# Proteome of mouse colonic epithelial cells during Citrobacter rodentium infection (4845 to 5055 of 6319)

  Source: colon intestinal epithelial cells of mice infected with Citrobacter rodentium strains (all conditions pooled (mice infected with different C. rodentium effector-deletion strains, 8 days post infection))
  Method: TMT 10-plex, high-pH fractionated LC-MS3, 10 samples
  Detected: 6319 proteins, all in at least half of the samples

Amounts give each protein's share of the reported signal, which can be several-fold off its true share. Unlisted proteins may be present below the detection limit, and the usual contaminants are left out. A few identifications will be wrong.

TAF5-like RNA polymerase II p300/CBP-associated factor-associated factor 65 kDa subunit 5L (Taf5l) [Q91WQ5]: 24 ppm; Chaperone protein DnaJ (dnaJ) [D2TGJ1] from Citrobacter rodentium: 24 ppm; Geranylgeranyl transferase type-2 subunit alpha (Rabggta) [Q9JHK4]: 24 ppm; Syndetin (Vps50) [Q8CI71]: 24 ppm; Cytochrome c oxidase assembly factor 8 (Coa8) [Q9CQW7]: 23 ppm; Histidine ABC transporter, substrate-binding periplasmic protein (hisJ) [D2TH54] from Citrobacter rodentium: 23 ppm; H(+)/Cl(-) exchange transporter 5 (Clcn5) [Q9WVD4]: 23 ppm; Engulfment and cell motility protein 1 (Elmo1) [Q8BPU7]: 23 ppm; Ras association domain-containing protein 6 (Rassf6) [Q80UQ2]: 23 ppm; BRCA1-A complex subunit RAP80 (Uimc1) [Q5U5Q9]: 23 ppm.
Beta-arrestin-1 (Arrb1) [Q8BWG8]: 23 ppm; Arf-GAP with GTPase, ANK repeat and PH domain-containing protein 1 (Agap1) [Q8BXK8]: 23 ppm; DNA (cytosine-5)-methyltransferase 3A (Dnmt3a) [O88508]: 23 ppm; Histone deacetylase complex subunit SAP30L (Sap30l) [Q5SQF8]: 23 ppm; Repetin (Rptn) [P97347]: 23 ppm; Acidic fibroblast growth factor intracellular-binding protein (Fibp) [Q9JI19]: 23 ppm; Serine/threonine-protein phosphatase CPPED1 (Cpped1) [Q8BFS6]: 23 ppm; Integrator complex subunit 6-like (Ints6l) [Q8BND4]: 23 ppm; S-adenosylmethionine synthase (metK) [D2TTL7] from Citrobacter rodentium: 23 ppm; RISC-loading complex subunit TARBP2 (Tarbp2) [P97473]: 23 ppm.
ATP-dependent RNA helicase DDX55 (Ddx55) [Q6ZPL9]: 23 ppm; Amyloid beta precursor like protein 2 (Aplp2) [Q06335]: 23 ppm; PAN2-PAN3 deadenylation complex subunit Pan3 (Pan3) [Q640Q5]: 23 ppm; Serine/threonine-protein kinase RIO3 (Riok3) [Q9DBU3]: 23 ppm; Metastasis-associated protein MTA3 (Mta3) [Q924K8]: 23 ppm; Glutaminyl-peptide cyclotransferase-like protein (Qpctl) [Q8BH73]: 23 ppm; Bile acid receptor (Nr1h4) [Q60641]: 23 ppm; Trinucleotide repeat-containing gene 6B protein (Tnrc6b) [Q8BKI2]: 23 ppm; CCAAT/enhancer-binding protein beta (Cebpb) [P28033]: 23 ppm; STARD3 N-terminal-like protein (Stard3nl) [Q9DCI3]: 23 ppm.
RNA-binding motif protein, X chromosome (Rbmx) [Q9WV02]: 23 ppm; Neugrin (Ngrn) [Q99KS2]: 23 ppm; Acriflavin resistance protein A (acrA) [D2TLT9] from Citrobacter rodentium: 23 ppm; Fibronectin type III domain-containing protein 3B (Fndc3b) [Q6NWW9]: 23 ppm; Protein RUFY3 (Rufy3) [Q9D394]: 23 ppm; Dynactin subunit 6 (Dctn6) [Q9WUB4]: 23 ppm; Eukaryotic translation elongation factor 1 epsilon-1 (Eef1e1) [Q9D1M4]: 23 ppm; Arylamine N-acetyltransferase 2 (Nat2) [P50295]: 23 ppm; Ribose-phosphate pyrophosphokinase 1 (Prps1) [Q9D7G0]: 23 ppm; Tetraspanin-33 (Tspan33) [Q8R3S2]: 23 ppm.
Vacuolar protein sorting-associated protein 26A (Vps26a) [P40336]: 23 ppm; Protein tweety homolog 3 (Ttyh3) [Q6P5F7]: 23 ppm; COMM domain-containing protein 3 (Commd3) [Q63829]: 23 ppm; Uncharacterized protein C19orf47 homolog (Q8R3Y5): 23 ppm; Serine/threonine-protein phosphatase 2A 55 kDa regulatory subunit B alpha isoform (Ppp2r2a) [Q6P1F6]: 23 ppm; Small integral membrane protein 7 (Smim7) [Q5RKS2]: 23 ppm; Polyhomeotic-like protein 3 (Phc3) [Q8CHP6]: 23 ppm; Phosphoribosylformylglycinamidine synthase (Pfas) [Q5SUR0]: 23 ppm; Translation initiation factor eIF2 assembly protein (Cdc123) [Q8CII2]: 23 ppm; Mineralization regulator ANKH (Ankh) [Q9JHZ2]: 23 ppm.
Mannose-6-phosphate isomerase (Mpi) [Q924M7]: 23 ppm; Inositol polyphosphate 5-phosphatase K (Inpp5k) [Q8C5L6]: 23 ppm; Methyl-CpG-binding domain protein 3 (Mbd3) [Q9Z2D8]: 23 ppm; DnaJ homolog subfamily C member 22 (Dnajc22) [Q8CHS2]: 23 ppm; Histone chaperone ASF1A (Asf1a) [Q9CQE6]: 23 ppm; Short-chain dehydrogenase/reductase 3 (Dhrs3) [O88876]: 23 ppm; Succinate--CoA ligase (sucD) [D2TPD3] from Citrobacter rodentium: 23 ppm; Protein FAM114A2 (Fam114a2) [Q8VE88]: 23 ppm; Rho GDP-dissociation inhibitor 2 (Arhgdib) [Q61599]: 23 ppm; U3 small nucleolar ribonucleoprotein protein IMP3 (Imp3) [Q921Y2]: 23 ppm.
G protein-coupled receptor kinase 6 (Grk6) [O70293]: 23 ppm; Sterol regulatory element-binding protein 2 (Srebf2) [Q3U1N2]: 23 ppm; 30S ribosomal protein S10 (rpsJ) [D2TMI2] from Citrobacter rodentium: 23 ppm; E3 ubiquitin-protein ligase ZNRF2 (Znrf2) [Q71FD5]: 23 ppm; Receptor-type tyrosine-protein phosphatase C (Ptprc) [P06800]: 23 ppm; Flavin-containing monooxygenase 1 (Fmo1) [P50285]: 23 ppm; Retinoic acid-induced protein 1 (Rai1) [Q61818]: 23 ppm; Acetate kinase (ackA) [D2TH35] from Citrobacter rodentium: 22 ppm; Mitochondrial import receptor subunit TOM40B (Tomm40l) [Q9CZR3]: 22 ppm; Protein O-mannosyl-transferase TMEM260 (Tmem260) [Q8BMD6]: 22 ppm.
Lipase maturation factor 2 (Lmf2) [Q8C3X8]: 22 ppm; Leucine-rich repeat-containing protein 66 (Lrrc66) [Q8K0B3]: 22 ppm; Polyadenylate-binding protein-interacting protein 1 (Paip1) [Q8VE62]: 22 ppm; Radixin (Rdx) [P26043]: 22 ppm; Cyclic AMP-dependent transcription factor ATF-7 (Atf7) [Q8R0S1]: 22 ppm; Protein phosphatase methylesterase 1 (Ppme1) [Q8BVQ5]: 22 ppm; Serine/threonine-protein kinase 16 (Stk16) [O88697]: 22 ppm; Glutathione S-transferase Mu 3 (Gstm3) [P19639]: 22 ppm; CKLF-like MARVEL transmembrane domain-containing protein 6 (Cmtm6) [Q9CZ69]: 22 ppm; Nicotinamide/nicotinic acid mononucleotide adenylyltransferase 3 (Nmnat3) [Q99JR6]: 22 ppm.
WAS/WASL-interacting protein family member 2 (Wipf2) [Q6PEV3]: 22 ppm; ATPase family gene 2 protein homolog A (Afg2a) [Q3UMC0]: 22 ppm; T3SS component (Q93FM5) from Citrobacter rodentium: 22 ppm; ATP-dependent RNA helicase DHX33 (Dhx33) [Q80VY9]: 22 ppm; Phosphoprotein associated with glycosphingolipid-enriched microdomains 1 (Pag1) [Q3U1F9]: 22 ppm; Transcription initiation factor TFIID subunit 5 (Taf5) [Q8C092]: 22 ppm; Protein O-mannosyl-transferase TMTC2 (Tmtc2) [Q56A06]: 22 ppm; Thiol peroxidase (tpx) [D2TK94] from Citrobacter rodentium: 22 ppm; Arf-GAP with Rho-GAP domain, ANK repeat and PH domain-containing protein 1 (Arap1) [Q4LDD4]: 22 ppm; Microtubule-associated serine/threonine-protein kinase 4 (Mast4) [Q811L6]: 22 ppm.
Splicing regulator SDE2 (Sde2) [Q8K1J5]: 22 ppm; Latexin (Lxn) [P70202]: 22 ppm; SWI/SNF-related matrix-associated actin-dependent regulator of chromatin subfamily A-like protein 1 (Smarcal1) [Q8BJL0]: 22 ppm; Hexokinase HKDC1 (Hkdc1) [Q91W97]: 22 ppm; DNA-directed RNA polymerase subunit omega (rpoZ) [D2TIV4] from Citrobacter rodentium: 22 ppm; Spermatogenesis-defective protein 39 homolog (Vipas39) [Q8BGQ1]: 22 ppm; Sorting nexin-27 (Snx27) [Q3UHD6]: 22 ppm; WASH complex subunit 5 (Washc5) [Q8C2E7]: 22 ppm; Autophagy-related protein 2 homolog A (Atg2a) [Q6P4T0]: 22 ppm; KN motif and ankyrin repeat domain-containing protein 2 (Kank2) [Q8BX02]: 22 ppm.
Brefeldin A-inhibited guanine nucleotide-exchange protein 3 (Arfgef3) [Q3UGY8]: 22 ppm; Zinc finger CCHC domain-containing protein 7 (Zcchc7) [B1AX39]: 22 ppm; Putative organic solvent tolerance protein (ROD_46271) [D2TP89] from Citrobacter rodentium: 22 ppm; Tripartite motif-containing protein 12A (Trim12a) [Q99PQ1]: 22 ppm; BolA-like protein 3 (Bola3) [Q8CEI1]: 22 ppm; Lysophosphatidylcholine acyltransferase 1 (Lpcat1) [Q3TFD2]: 22 ppm; Prolyl endopeptidase-like (Prepl) [Q8C167]: 22 ppm; Putative exported protein (ROD_14601) [D2THM9] from Citrobacter rodentium: 22 ppm; Decorin (Dcn) [P28654]: 22 ppm; Phosphatidylinositol-3,5-bisphosphate 3-phosphatase MTMR6 (Mtmr6) [Q8VE11]: 22 ppm.
Transcription factor 12 (Tcf12) [Q61286]: 22 ppm; Probable peroxidase (ROD_04511) [D2TKY9] from Citrobacter rodentium: 22 ppm; 1,4-alpha-glucan-branching enzyme (Gbe1) [Q9D6Y9]: 22 ppm; Adenine nucleotide translocase lysine N-methyltransferase (Antkmt) [Q501J2]: 22 ppm; RING finger protein 141 (Rnf141) [Q99MB7]: 22 ppm; Golgi-associated plant pathogenesis-related protein 1 (Glipr2) [Q9CYL5]: 22 ppm; H-2 class II histocompatibility antigen, I-A beta chain (H2-Eb1) [P18468]: 22 ppm; Aminomethyltransferase, mitochondrial (Amt) [Q8CFA2]: 22 ppm; DET1- and DDB1-associated protein 1 (Dda1) [Q9D9Z5]: 22 ppm; Fructose-bisphosphate aldolase C (Aldoc) [P05063]: 22 ppm.
Jupiter microtubule associated homolog 2 (Jpt2) [Q6PGH2]: 22 ppm; Mitochondrial outer membrane protein SLC25A46 (Slc25a46) [Q9CQS4]: 22 ppm; Osmotically-inducible protein Y (osmY) [D2TRY4] from Citrobacter rodentium: 22 ppm; Large ribosomal subunit protein mL51 (Mrpl51) [Q9CPY1]: 22 ppm; rRNA methyltransferase 3, mitochondrial (Mrm3) [Q5ND52]: 22 ppm; Multifunctional procollagen lysine hydroxylase and glycosyltransferase LH3 (Plod3) [Q9R0E1]: 22 ppm; Small ribosomal subunit protein mS37 (Chchd1) [Q9CQA6]: 22 ppm; Myocardial zonula adherens protein (Myzap) [Q3UIJ9]: 22 ppm; Cell division protein FtsZ (ftsZ) [D2TGN2] from Citrobacter rodentium: 21 ppm; Tryptophan synthase alpha chain (trpA) [D2TL53] from Citrobacter rodentium: 21 ppm.
LysM and putative peptidoglycan-binding domain-containing protein 3 (Lysmd3) [Q99LE3]: 21 ppm; HBS1-like protein (Hbs1l) [Q69ZS7]: 21 ppm; Sorting nexin-17 (Snx17) [Q8BVL3]: 21 ppm; Lon protease (lon) [D2TLR5] from Citrobacter rodentium: 21 ppm; Uncharacterized protein KIAA0513 (Kiaa0513) [Q8R0A7]: 21 ppm; NLR family CARD domain-containing protein 4 (Nlrc4) [Q3UP24]: 21 ppm; Protein archease (Zbtb8os) [Q505B7]: 21 ppm; COMM domain-containing protein 9 (Commd9) [Q8K2Q0]: 21 ppm; ADP-ribosylation factor-like protein 6-interacting protein 1 (Arl6ip1) [Q9JKW0]: 21 ppm; Spastin (Spast) [Q9QYY8]: 21 ppm.
Activating signal cointegrator 1 complex subunit 1 (Ascc1) [Q9D8Z1]: 21 ppm; Sodium-coupled neutral amino acid symporter 1 (Slc38a1) [Q8K2P7]: 21 ppm; E3 ubiquitin-protein ligase RING2 (Rnf2) [Q9CQJ4]: 21 ppm; Nuclear receptor-interacting protein 1 (Nrip1) [Q8CBD1]: 21 ppm; Distal membrane-arm assembly complex protein 1 (Dmac1) [Q9CQ00]: 21 ppm; ProSAAS (Pcsk1n) [Q9QXV0]: 21 ppm; B-cell CLL/lymphoma 7 protein family member C (Bcl7c) [O08664]: 21 ppm; Centromere protein P (Cenpp) [Q9CZ92]: 21 ppm; 1-phosphatidylinositol 4,5-bisphosphate phosphodiesterase eta-1 (Plch1) [Q4KWH5]: 21 ppm; Peroxisomal membrane protein 11A (Pex11a) [Q9Z211]: 21 ppm.
Chloride intracellular channel protein 6 (Clic6) [Q8BHB9]: 21 ppm; Alkyl hydroperoxide reductase subunit F (ahpF) [D2TMP7] from Citrobacter rodentium: 21 ppm; Transmembrane protein 245 (Tmem245) [B1AZA5]: 21 ppm; Disintegrin and metalloproteinase domain-containing protein 15 (Adam15) [O88839]: 21 ppm; Rho guanine nucleotide exchange factor 12 (Arhgef12) [Q8R4H2]: 21 ppm; RNA binding motif protein, X-linked-like-1 (Rbmxl1) [Q91VM5]: 21 ppm; Gastrotropin (Fabp6) [P51162]: 21 ppm; Origin recognition complex subunit 1 (Orc1) [Q9Z1N2]: 21 ppm; Krueppel-like factor 13 (Klf13) [Q9JJZ6]: 21 ppm; Liprin-beta-2 (Ppfibp2) [O35711]: 21 ppm.
Ral GTPase-activating protein subunit alpha-1 (Ralgapa1) [Q6GYP7]: 21 ppm; Ethanolamine kinase 1 (Etnk1) [Q9D4V0]: 21 ppm; ADP-ribosylation factor-like protein 6-interacting protein 6 (Arl6ip6) [Q8BH07]: 21 ppm; Galectin-8 (Lgals8) [Q9JL15]: 21 ppm; Mitotic spindle assembly checkpoint protein MAD2A (Mad2l1) [Q9Z1B5]: 21 ppm; Retinoic acid receptor RXR-alpha (Rxra) [P28700]: 21 ppm; Proteasome inhibitor PI31 subunit (Psmf1) [Q8BHL8]: 21 ppm; KAT8 regulatory NSL complex subunit 2 (Kansl2) [Q8BQR4]: 21 ppm; 15-hydroxyprostaglandin dehydrogenase [NAD(+)] (Hpgd) [Q8VCC1]: 21 ppm; Monoacylglycerol lipase ABHD2 (Abhd2) [Q9QXM0]: 21 ppm.
Putative surface exclusion lipoprotein (eex) [D2TVB6] from Citrobacter rodentium: 21 ppm; Oxidation resistance protein 1 (Oxr1) [Q4KMM3]: 21 ppm; Reticulophagy regulator 3 (Retreg3) [Q9CQV4]: 21 ppm; Putative uroporphyrinogen-III C-methyltransferase (hemX) [D2TV27] from Citrobacter rodentium: 21 ppm; Metalloreductase STEAP2 (Steap2) [Q8BWB6]: 21 ppm; Inhibitor of nuclear factor kappa-B kinase subunit alpha (Chuk) [Q60680]: 21 ppm; Beta-2-syntrophin (Sntb2) [Q61235]: 21 ppm; N-acetyl-D-glucosamine kinase (Nagk) [Q9QZ08]: 20 ppm; Cullin-4A (Cul4a) [Q3TCH7]: 20 ppm; Thiamine pyrophosphokinase 1 (Tpk1) [Q9R0M5]: 20 ppm.
BRISC and BRCA1-A complex member 2 (Babam2) [Q8K3W0]: 20 ppm; Transcription elongation factor GreA (greA) [D2TPA2] from Citrobacter rodentium: 20 ppm; Proteasome activator complex subunit 4 (Psme4) [Q5SSW2]: 20 ppm; Serine/threonine-protein phosphatase 4 regulatory subunit 2 (Ppp4r2) [Q0VGB7]: 20 ppm; Molybdate-anion transporter (Mfsd5) [Q921Y4]: 20 ppm; Histone acetyltransferase KAT6A (Kat6a) [Q8BZ21]: 20 ppm; Peroxisome biogenesis factor 10 (Pex10) [B1AUE5]: 20 ppm; Aminotransferase (aspC) [D2TS65] from Citrobacter rodentium: 20 ppm; Polyhomeotic-like protein 2 (Phc2) [Q9QWH1]: 20 ppm; Aminoacyl-histidine dipeptidase (pepD) [D2TJY6] from Citrobacter rodentium: 20 ppm.
Cell death regulator Aven (Aven) [Q9D9K3]: 20 ppm; Aurora kinase B (Aurkb) [O70126]: 20 ppm; Cullin-4B (Cul4b) [A2A432]: 20 ppm; UPF0696 protein C11orf68 homolog (Bles03) [Q8VD62]: 20 ppm; DNL-type zinc finger protein (Dnlz) [Q9D113]: 20 ppm; KAT8 regulatory NSL complex subunit 3 (Kansl3) [A2RSY1]: 20 ppm; POU domain, class 2, transcription factor 1 (Pou2f1) [P25425]: 20 ppm; Ubiquitin-protein ligase E3C (Ube3c) [Q80U95]: 20 ppm; Secretory carrier-associated membrane protein 4 (Scamp4) [Q9JKV5]: 20 ppm; Death domain-associated protein 6 (Daxx) [O35613]: 20 ppm.
Alpha-aminoadipic semialdehyde dehydrogenase (Aldh7a1) [Q9DBF1]: 20 ppm; Transcription initiation factor TFIID subunit 2 (Taf2) [Q8C176]: 20 ppm; SAM and SH3 domain-containing protein 1 (Sash1) [P59808]: 20 ppm; Mediator of RNA polymerase II transcription subunit 22 (Med22) [Q62276]: 20 ppm; Probable E3 ubiquitin-protein ligase MID2 (Mid2) [Q9QUS6]: 20 ppm; Homoserine kinase (thrB) [D2TGH7] from Citrobacter rodentium: 20 ppm; G-protein coupled receptor 39 (Gpr39) [Q5U431]: 20 ppm; Guanine nucleotide-binding protein G(I)/G(S)/G(O) subunit gamma-5 (Gng5) [Q80SZ7]: 20 ppm; Acylphosphatase-1 (Acyp1) [P56376]: 20 ppm; Anionic trypsin-2 (Prss2) [P07146]: 20 ppm.
TPA-induced transmembrane protein homolog (Q8C5C9): 20 ppm.